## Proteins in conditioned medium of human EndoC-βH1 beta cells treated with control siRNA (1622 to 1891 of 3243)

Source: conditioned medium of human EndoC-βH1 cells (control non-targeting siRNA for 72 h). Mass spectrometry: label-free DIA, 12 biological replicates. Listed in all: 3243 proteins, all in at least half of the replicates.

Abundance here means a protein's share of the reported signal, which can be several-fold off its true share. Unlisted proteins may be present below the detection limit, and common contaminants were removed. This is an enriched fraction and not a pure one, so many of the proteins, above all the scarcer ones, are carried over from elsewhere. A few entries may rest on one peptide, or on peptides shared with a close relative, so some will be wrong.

| rank | gene | protein id | amount (ppm) | seen in | usual location |
| --- | --- | --- | --- | --- | --- |
| 1622 | OXSR1 | O95747 | 74 | 12/12 | cytoplasm |
| 1623 | GOLM2 | Q6P4E1 | 74 | 12/12 | membrane |
| 1624 | DDRGK1 | Q96HY6 | 73 | 12/12 | endoplasmic reticulum |
| 1625 | RSRC1 | Q96IZ7 | 73 | 12/12 | nucleus and cytoplasm |
| 1626 | SLU7 | O95391 | 73 | 10/12 | nucleus and cytoplasm |
| 1627 | FLYWCH2 | Q96CP2 | 73 | 12/12 |  |
| 1628 | ST8SIA3 | O43173 | 73 | 12/12 | Golgi |
| 1629 | LDAH | Q9H6V9 | 73 | 12/12 | lipid droplet and endoplasmic reticulum |
| 1630 | SDF2L1 | Q9HCN8 | 73 | 12/12 | endoplasmic reticulum |
| 1631 | RAP1GAP2 | Q684P5 | 73 | 12/12 | cytoplasm and perinuclear region |
| 1632 | LYPLA2 | O95372 | 72 | 12/12 | cytoplasm |
| 1633 | GEMIN6 | Q8WXD5 | 72 | 12/12 | nucleus and nucleoplasm |
| 1634 | BLOC1S3 | Q6QNY0 | 72 | 12/12 | cytoplasm |
| 1635 | LEMD2 | Q8NC56 | 72 | 12/12 | nucleus and cytoplasm |
| 1636 | PPP4R3A | Q6IN85 | 72 | 12/12 | cytoplasm and cytoskeleton |
| 1637 | PDLIM5 | Q96HC4 | 72 | 12/12 | postsynaptic density and presynapse |
| 1638 | EPHX2 | P34913 | 72 | 12/12 | cytoplasm and peroxisome |
| 1639 | LPP | Q93052 | 72 | 12/12 | nucleus and cytoplasm |
| 1640 | GET3 | O43681 | 72 | 12/12 | cytoplasm and endoplasmic reticulum |
| 1641 | SS18 | Q15532 | 72 | 10/12 | nucleus |
| 1642 | SNCB | Q16143 | 72 | 12/12 | cytoplasm |
| 1643 | DUSP3 | P51452 | 72 | 12/12 | nucleus and cytoplasm |
| 1644 | PPAT | Q06203 | 72 | 12/12 |  |
| 1645 | PPP3CB | P16298 | 72 | 12/12 | cytoplasm |
| 1646 | LMO7 | Q8WWI1 | 72 | 12/12 |  |
| 1647 | GSKIP | Q9P0R6 | 72 | 12/12 | cytoplasm and nucleus |
| 1648 | PLIN3 | O60664 | 72 | 12/12 | lipid droplet and endosome membrane |
| 1649 | S100A9 | P06702 | 71 | 12/12 | secreted and cytoplasm |
| 1650 | RPL36A/RPL36AL | P83881 | 71 | 12/12 | cytoplasm |
| 1651 | RBP1 | P09455 | 71 | 12/12 | cytoplasm and lipid droplet |
| 1652 | PARG | Q86W56 | 71 | 12/12 | nucleus and cytoplasm |
| 1653 | PPP1CA | P62136 | 71 | 12/12 | cytoplasm and nucleus |
| 1654 | DKC1 | O60832 | 71 | 12/12 | nucleus and nucleolus |
| 1655 | EIF3M | Q7L2H7 | 71 | 12/12 | cytoplasm |
| 1656 | PRKDC | P78527 | 71 | 12/12 | nucleus and nucleolus |
| 1657 | PTBP2 | Q9UKA9 | 71 | 12/12 | nucleus |
| 1658 | SEC16A | O15027 | 71 | 12/12 | endoplasmic reticulum and Golgi |
| 1659 | CTBP1 | Q13363 | 71 | 12/12 | cytoplasm and nucleus |
| 1660 | CTSL | P07711 | 71 | 12/12 | lysosome and apical cell membrane |
| 1661 | JSRP1 | Q96MG2 | 71 | 12/12 | sarcoplasmic reticulum membrane and endoplasmic reticulum |
| 1662 | PCYOX1L | Q8NBM8 | 71 | 12/12 | secreted |
| 1663 | MAPK12 | P53778 | 71 | 10/12 | cytoplasm and nucleus |
| 1664 | GAP43 | P17677 | 71 | 12/12 | cell membrane and cell projection |
| 1665 | PDLIM1 | O00151 | 71 | 12/12 | cytoplasm and cytoskeleton |
| 1666 | VWA5A | O00534 | 71 | 12/12 |  |
| 1667 | NDUFA5 | Q16718 | 70 | 12/12 | mitochondrion |
| 1668 | PRKAR1A | P10644 | 70 | 12/12 | cell membrane |
| 1669 | CIAO1 | O76071 | 70 | 12/12 | cytoplasm |
| 1670 | DNAJC10 | Q8IXB1 | 70 | 12/12 | endoplasmic reticulum |
| 1671 | DNMT1 | P26358 | 70 | 12/12 | nucleus |
| 1672 | MTHFD1 | P11586 | 70 | 12/12 | cytoplasm |
| 1673 | ALDH7A1 | P49419 | 70 | 12/12 | cytoplasm and cytosol |
| 1674 | PPM1B | O75688 | 70 | 12/12 | cytoplasm and cytosol |
| 1675 | OCIAD1 | Q9NX40 | 70 | 12/12 | endosome |
| 1676 | MANBA | O00462 | 70 | 12/12 | lysosome |
| 1677 | TOR1AIP1 | Q5JTV8 | 70 | 12/12 | nucleus |
| 1678 | MANEAL | Q5VSG8 | 70 | 12/12 | Golgi |
| 1679 | ADNP | Q9H2P0 | 70 | 12/12 | nucleus and chromosome |
| 1680 | SMNDC1 | O75940 | 70 | 12/12 | nucleus and cajal body |
| 1681 | SRRT | Q9BXP5 | 70 | 12/12 | nucleus and nucleoplasm |
| 1682 | FERMT2 | Q96AC1 | 69 | 12/12 | cytoplasm and cell cortex |
| 1683 | GFPT1 | Q06210 | 69 | 12/12 |  |
| 1684 | BPHL | Q86WA6 | 69 | 12/12 | mitochondrion |
| 1685 | IPO7 | O95373 | 69 | 12/12 | cytoplasm and nucleus |
| 1686 | HNRNPUL2 | Q1KMD3 | 69 | 12/12 | nucleus |
| 1687 | RANBP9 | Q96S59 | 69 | 11/12 | cytoplasm and nucleus |
| 1688 | POGLUT3 | Q7Z4H8 | 69 | 12/12 | endoplasmic reticulum |
| 1689 | PTGR2 | Q8N8N7 | 69 | 12/12 | cytoplasm |
| 1690 | RBMXL1 | Q96E39 | 69 | 12/12 | nucleus |
| 1691 | NUP37 | Q8NFH4 | 69 | 12/12 | chromosome and centromere |
| 1692 | RTF2 | Q9BY42 | 69 | 12/12 | chromosome |
| 1693 | DNM1L | O00429 | 68 | 12/12 | cytoplasm and cytosol |
| 1694 | POLR2E | P19388 | 68 | 12/12 | nucleus and nucleolus |
| 1695 | PSMD3 | O43242 | 68 | 12/12 |  |
| 1696 | PRCC | Q92733 | 68 | 12/12 | nucleus |
| 1697 | TMCO1 | Q9UM00 | 68 | 12/12 | endoplasmic reticulum and Golgi |
| 1698 | TOMM70 | O94826 | 68 | 12/12 | mitochondrion |
| 1699 | BUD31 | P41223 | 68 | 12/12 | nucleus |
| 1700 | FUT11 | Q495W5 | 68 | 12/12 | endoplasmic reticulum |
| 1701 | ERMN | Q8TAM6 | 68 | 12/12 | cytoplasm and cytoskeleton |
| 1702 | PFAS | O15067 | 68 | 12/12 | cytoplasm |
| 1703 | HGS | O14964 | 68 | 12/12 | cytoplasm and early endosome membrane |
| 1704 | EPRS1 | P07814 | 68 | 12/12 | cytoplasm and cytosol |
| 1705 | CPD | O75976 | 68 | 12/12 | cell membrane |
| 1706 | SPR | P35270 | 68 | 12/12 | cytoplasm |
| 1707 | ADAR | P55265 | 68 | 12/12 | cytoplasm and nucleus |
| 1708 | ST6GALNAC5 | Q9BVH7 | 67 | 12/12 | Golgi |
| 1709 | AGL | P35573 | 67 | 12/12 | cytoplasm |
| 1710 | SF3A2 | Q15428 | 67 | 12/12 | nucleus |
| 1711 | ITGB1 | P05556 | 67 | 12/12 | cell membrane and cell projection |
| 1712 | RPL6 | Q02878 | 67 | 12/12 | cytoplasm and cytosol |
| 1713 | ERAP1 | Q9NZ08 | 67 | 12/12 | endoplasmic reticulum |
| 1714 | XPO1 | O14980 | 67 | 12/12 | cytoplasm and nucleus |
| 1715 | RECQL | P46063 | 67 | 12/12 | nucleus |
| 1716 | B4GALT1 | P15291 | 67 | 12/12 | Golgi and cell membrane |
| 1717 | VBP1 | P61758 | 67 | 12/12 | cytoplasm and nucleus |
| 1718 | ASNS | P08243 | 67 | 12/12 |  |
| 1719 | TRIM24 | O15164 | 67 | 12/12 | nucleus and cytoplasm |
| 1720 | ANKFY1 | Q9P2R3 | 67 | 12/12 | cytoplasm and endosome membrane |
| 1721 | NUP54 | Q7Z3B4 | 67 | 12/12 | nucleus and nuclear pore complex |
| 1722 | SHTN1 | A0MZ66 | 67 | 12/12 | perikaryon and cell projection |
| 1723 | TCERG1 | O14776 | 66 | 12/12 | nucleus |
| 1724 | AAK1 | Q2M2I8 | 66 | 12/12 | cell membrane and membrane |
| 1725 | HIP1R | O75146 | 66 | 12/12 | cytoplasm and perinuclear region |
| 1726 | PSMB8 | P28062 | 66 | 12/12 | cytoplasm and nucleus |
| 1727 | ZC3HC1 | Q86WB0 | 66 | 12/12 | nucleus |
| 1728 | STAMBP | O95630 | 66 | 12/12 | nucleus and membrane |
| 1729 | EIF3K | Q9UBQ5 | 66 | 12/12 | nucleus and cytoplasm |
| 1730 | TIA1 | P31483 | 66 | 12/12 | nucleus and cytoplasm |
| 1731 | PSMD5 | Q16401 | 66 | 12/12 |  |
| 1732 | DBNL | Q9UJU6 | 66 | 12/12 | cytoplasm and cytoskeleton |
| 1733 | STMN2 | Q93045 | 66 | 12/12 | cytoplasm and perinuclear region |
| 1734 | BSG | P35613 | 66 | 12/12 | melanosome and cell membrane |
| 1735 | PGRMC2 | O15173 | 66 | 12/12 | membrane and nucleus |
| 1736 | SHMT1 | P34896 | 66 | 12/12 | cytoplasm |
| 1737 | ZRANB2 | O95218 | 66 | 12/12 | nucleus |
| 1738 | TMED4 | Q7Z7H5 | 66 | 12/12 | endoplasmic reticulum |
| 1739 | PPM1A | P35813 | 66 | 12/12 | nucleus and cytoplasm |
| 1740 | NT5C | Q8TCD5 | 65 | 12/12 | cytoplasm |
| 1741 | MKI67 | P46013 | 65 | 12/12 | chromosome and nucleus |
| 1742 | PHAX | Q9H814 | 65 | 12/12 | nucleus and nucleoplasm |
| 1743 | PURA | Q00577 | 65 | 12/12 | nucleus |
| 1744 | PSMD7 | P51665 | 65 | 12/12 |  |
| 1745 | LSM14B | Q9BX40 | 65 | 12/12 | cytoplasm and cytoplasmic ribonucleoprotein granule |
| 1746 | SLC39A10 | Q9ULF5 | 65 | 12/12 | cell membrane and apical cell membrane |
| 1747 | SLC35A4 | L0R6Q1 | 65 | 12/12 | mitochondrion |
| 1748 | ATP1A1 | P05023 | 65 | 12/12 | cell membrane and basolateral cell membrane |
| 1749 | WIPF2 | Q8TF74 | 65 | 12/12 | cytoplasm and cytoskeleton |
| 1750 | ZCCHC8 | Q6NZY4 | 65 | 12/12 | nucleus and nucleoplasm |
| 1751 | PPID | Q08752 | 65 | 12/12 | cytoplasm and nucleus |
| 1752 | FOXP4 | Q8IVH2 | 65 | 12/12 | nucleus |
| 1753 | PPIC | P45877 | 65 | 12/12 | cytoplasm |
| 1754 | CEP290 | O15078 | 65 | 11/12 | cytoplasm and cytoskeleton |
| 1755 | FUBP3 | Q96I24 | 65 | 12/12 | nucleus |
| 1756 | ATOX1 | O00244 | 65 | 12/12 |  |
| 1757 | AIDA | Q96BJ3 | 65 | 12/12 |  |
| 1758 | PLOD1 | Q02809 | 64 | 12/12 | rough endoplasmic reticulum membrane |
| 1759 | PSME3IP1 | Q9GZU8 | 64 | 11/12 | nucleus |
| 1760 | RTCB | Q9Y3I0 | 64 | 12/12 | nucleus and cytoplasm |
| 1761 | CRYGD | P07320 | 64 | 11/12 |  |
| 1762 | STIM1 | Q13586 | 64 | 12/12 | cell membrane and endoplasmic reticulum |
| 1763 | RAD21 | O60216 | 64 | 12/12 | nucleus and chromosome |
| 1764 | CHMP4A | Q9BY43 | 64 | 12/12 | cytoplasmic vesicle membrane and late endosome membrane |
| 1765 | SDHB | P21912 | 64 | 12/12 | mitochondrion |
| 1766 | RPL4 | P36578 | 64 | 12/12 | cytoplasm |
| 1767 | SNX15 | Q9NRS6 | 64 | 12/12 | cytoplasm and membrane |
| 1768 | RBM26 | Q5T8P6 | 64 | 12/12 |  |
| 1769 | SNRPB2 | P08579 | 64 | 12/12 | nucleus |
| 1770 | DLG3 | Q92796 | 64 | 12/12 |  |
| 1771 | NAA20 | P61599 | 64 | 12/12 | cytoplasm and nucleus |
| 1772 | HS1BP3 | Q53T59 | 64 | 12/12 |  |
| 1773 | SYMPK | Q92797 | 64 | 12/12 | cytoplasm and cytoskeleton |
| 1774 | ADAM9 | Q13443 | 64 | 12/12 | cell membrane and secreted |
| 1775 | ECE1 | P42892 | 63 | 12/12 | cell membrane |
| 1776 | APIP | Q96GX9 | 63 | 12/12 | cytoplasm |
| 1777 | RAMAC | Q9BTL3 | 63 | 12/12 | nucleus |
| 1778 | IGF2R | P11717 | 63 | 12/12 | Golgi and endosome membrane |
| 1779 | EHD1 | Q9H4M9 | 63 | 12/12 | recycling endosome membrane and early endosome membrane |
| 1780 | RPS6 | P62753 | 63 | 12/12 | cytoplasm and nucleus |
| 1781 | CD2BP2 | O95400 | 63 | 12/12 | cytoplasm and nucleus |
| 1782 | YLPM1 | P49750 | 63 | 12/12 | nucleus |
| 1783 | RFC1 | P35251 | 63 | 12/12 | nucleus |
| 1784 | VPS37C | A5D8V6 | 63 | 11/12 | late endosome membrane |
| 1785 | AHCTF1 | Q8WYP5 | 63 | 12/12 | cytoplasm and nucleus |
| 1786 | GALNT2 | Q10471 | 63 | 12/12 | Golgi and secreted |
| 1787 | PPM1L | Q5SGD2 | 63 | 12/12 | membrane |
| 1788 | RPL7 | P18124 | 63 | 12/12 | cytoplasm |
| 1789 | CPB2 | Q96IY4 | 63 | 12/12 | secreted |
| 1790 | CRIP1 | P50238 | 63 | 12/12 |  |
| 1791 | STAM | Q92783 | 63 | 12/12 | cytoplasm and early endosome membrane |
| 1792 | SEPTIN5 | Q99719 | 63 | 12/12 | cytoplasm and cytoskeleton |
| 1793 | CDK5RAP3 | Q96JB5 | 63 | 12/12 | endoplasmic reticulum and cytoplasm |
| 1794 | MAN2A1 | Q16706 | 63 | 12/12 | Golgi |
| 1795 | SDK1 | Q7Z5N4 | 63 | 12/12 | cell membrane and synapse |
| 1796 | TJP1 | Q07157 | 63 | 12/12 | cell membrane and cell junction |
| 1797 | CA8 | P35219 | 63 | 12/12 |  |
| 1798 | EPM2AIP1 | Q7L775 | 63 | 12/12 | endoplasmic reticulum |
| 1799 | CDH12 | P55289 | 63 | 12/12 | cell membrane |
| 1800 | LNPK | Q9C0E8 | 63 | 12/12 | endoplasmic reticulum |
| 1801 | TCEAL5 | Q5H9L2 | 63 | 12/12 | nucleus |
| 1802 | SEZ6L | Q9BYH1 | 63 | 12/12 | endoplasmic reticulum |
| 1803 | WDR33 | Q9C0J8 | 62 | 12/12 | nucleus |
| 1804 | DNMT3A | Q9Y6K1 | 62 | 12/12 | nucleus and chromosome |
| 1805 | RPL35A | P18077 | 62 | 12/12 | cytoplasm |
| 1806 | SMARCD1 | Q96GM5 | 62 | 12/12 | nucleus |
| 1807 | NMT1 | P30419 | 62 | 12/12 | cytoplasm and cytosol |
| 1808 | UBE2S | Q16763 | 62 | 12/12 |  |
| 1809 | HMBS | P08397 | 62 | 12/12 | cytoplasm and cytosol |
| 1810 | C15orf40 | Q8WUR7 | 62 | 12/12 |  |
| 1811 | UCHL5 | Q9Y5K5 | 62 | 12/12 | cytoplasm and nucleus |
| 1812 | RAB21 | Q9UL25 | 62 | 12/12 | endoplasmic reticulum and Golgi |
| 1813 | OS9 | Q13438 | 62 | 12/12 | endoplasmic reticulum |
| 1814 | SSR4 | P51571 | 62 | 12/12 | endoplasmic reticulum |
| 1815 | PRP4K | Q13523 | 62 | 12/12 | nucleus and chromosome |
| 1816 | RNMT | O43148 | 62 | 12/12 | nucleus |
| 1817 | SETD2 | Q9BYW2 | 61 | 12/12 | nucleus and chromosome |
| 1818 | MORF4L2 | Q15014 | 61 | 12/12 | nucleus |
| 1819 | TAF7 | Q15545 | 61 | 12/12 | nucleus |
| 1820 | NMNAT1 | Q9HAN9 | 61 | 12/12 | nucleus |
| 1821 | C11orf68 | Q9H3H3 | 61 | 12/12 |  |
| 1822 | GALNS | P34059 | 61 | 12/12 | lysosome |
| 1823 | ARRDC1 | Q8N5I2 | 61 | 12/12 | cell membrane |
| 1824 | GINS3 | Q9BRX5 | 61 | 12/12 | nucleus and chromosome |
| 1825 | NUDT9 | Q9BW91 | 61 | 12/12 | mitochondrion |
| 1826 | LSS | P48449 | 61 | 12/12 | endoplasmic reticulum |
| 1827 | RBM10 | P98175 | 61 | 12/12 | nucleus |
| 1828 | COPG2 | Q9UBF2 | 60 | 12/12 | cytoplasm and cytosol |
| 1829 | HGD | Q93099 | 60 | 12/12 |  |
| 1830 | NR3C1 | P04150 | 60 | 12/12 | cytoplasm and nucleus |
| 1831 | GIGYF2 | Q6Y7W6 | 60 | 12/12 |  |
| 1832 | SMAP | O00193 | 60 | 12/12 |  |
| 1833 | WDR13 | Q9H1Z4 | 60 | 12/12 | nucleus |
| 1834 | NXN | Q6DKJ4 | 60 | 12/12 | cytoplasm and cytosol |
| 1835 | RTN4 | Q9NQC3 | 60 | 12/12 | endoplasmic reticulum and cell membrane |
| 1836 | SH3GLB2 | Q9NR46 | 60 | 12/12 | cytoplasm |
| 1837 | PRXL2A | Q9BRX8 | 60 | 12/12 | cytoplasm and secreted |
| 1838 | CTNNBL1 | Q8WYA6 | 60 | 12/12 | nucleus and cytoplasm |
| 1839 | COPG1 | Q9Y678 | 60 | 12/12 | cytoplasm and Golgi |
| 1840 | GBA1 | P04062 | 60 | 12/12 | lysosome |
| 1841 | TMOD3 | Q9NYL9 | 60 | 12/12 | cytoplasm and cytoskeleton |
| 1842 | ISCA2 | Q86U28 | 60 | 12/12 | mitochondrion |
| 1843 | MTREX | P42285 | 60 | 12/12 | nucleus and nucleoplasm |
| 1844 | CPNE3 | O75131 | 60 | 12/12 | nucleus and cytoplasm |
| 1845 | ATXN10 | Q9UBB4 | 60 | 12/12 | cytoplasm and perinuclear region |
| 1846 | GCH1 | P30793 | 60 | 12/12 | cytoplasm and nucleus |
| 1847 | ASB9 | Q96DX5 | 59 | 12/12 | mitochondrion |
| 1848 | PPP1R14B | Q96C90 | 59 | 12/12 | cytoplasm |
| 1849 | LSAMP | Q13449 | 59 | 11/12 | cell membrane |
| 1850 | LDLR | P01130 | 59 | 12/12 | cell membrane and membrane |
| 1851 | PPP6R3 | Q5H9R7 | 59 | 12/12 | cytoplasm and nucleus |
| 1852 | RPIA | P49247 | 59 | 12/12 |  |
| 1853 | AIMP1 | Q12904 | 59 | 12/12 | nucleus and cytoplasm |
| 1854 | ARHGEF7 | Q14155 | 59 | 12/12 | cell junction and focal adhesion |
| 1855 | EPB41 | P11171 | 59 | 12/12 | cytoplasm and cytoskeleton |
| 1856 | POLDIP3 | Q9BY77 | 59 | 12/12 | nucleus and cytoplasm |
| 1857 | FGFR4 | P22455 | 59 | 12/12 | cell membrane and endosome |
| 1858 | NUFIP2 | Q7Z417 | 59 | 12/12 | nucleus and cytoplasm |
| 1859 | SEPHS2 | Q99611 | 59 | 12/12 |  |
| 1860 | USP8 | P40818 | 59 | 12/12 | cytoplasm and nucleus |
| 1861 | CDC73 | Q6P1J9 | 59 | 12/12 | nucleus |
| 1862 | MGAT2 | Q10469 | 59 | 12/12 | Golgi |
| 1863 | TJAP1 | Q5JTD0 | 59 | 12/12 | Golgi and cell junction |
| 1864 | ITPA | Q9BY32 | 59 | 12/12 | cytoplasm |
| 1865 | CDH6 | P55285 | 59 | 12/12 | cell membrane |
| 1866 | SUPT5H | O00267 | 59 | 12/12 | nucleus |
| 1867 | ADK | P55263 | 58 | 12/12 | nucleus and cytoplasm |
| 1868 | POLR2M | Q6EEV4 | 58 | 10/12 |  |
| 1869 | GNPNAT1 | Q96EK6 | 58 | 12/12 | Golgi and endosome membrane |
| 1870 | LANCL1 | O43813 | 58 | 12/12 | cytoplasm and cell membrane |
| 1871 | FIP1L1 | Q6UN15 | 58 | 12/12 | nucleus |
| 1872 | OGDH | Q02218 | 58 | 12/12 | mitochondrion and nucleus |
| 1873 | SRC | P12931 | 58 | 12/12 | cell membrane and mitochondrion |
| 1874 | TAB1 | Q15750 | 58 | 12/12 | cytoplasm and cytosol |
| 1875 | LHPP | Q9H008 | 58 | 12/12 | cytoplasm and nucleus |
| 1876 | NRBF2 | Q96F24 | 58 | 12/12 | nucleus and cytoplasm |
| 1877 | C1orf122 | Q6ZSJ8 | 58 | 12/12 |  |
| 1878 | FEN1 | P39748 | 58 | 12/12 | nucleus and nucleolus |
| 1879 | MOSPD2 | Q8NHP6 | 58 | 12/12 | endoplasmic reticulum |
| 1880 | TPP1 | O14773 | 58 | 12/12 | lysosome and melanosome |
| 1881 | RPL15 | P61313 | 58 | 12/12 | cytoplasm |
| 1882 | LRRC57 | Q8N9N7 | 58 | 12/12 | membrane |
| 1883 | DVL2 | O14641 | 57 | 12/12 | cell membrane and cytoplasm |
| 1884 | SART1 | O43290 | 57 | 12/12 | nucleus |
| 1885 | TRNT1 | Q96Q11 | 57 | 12/12 | mitochondrion and cytoplasm |
| 1886 | ABCE1 | P61221 | 57 | 12/12 | cytoplasm and mitochondrion |
| 1887 | SCAF11 | Q99590 | 57 | 12/12 | nucleus |
| 1888 | ME1 | P48163 | 57 | 12/12 | cytoplasm |
| 1889 | BOLA3 | Q53S33 | 57 | 12/12 | mitochondrion |
| 1890 | NAGLU | P54802 | 57 | 12/12 | lysosome |
| 1891 | BSDC1 | Q9NW68 | 57 | 12/12 |  |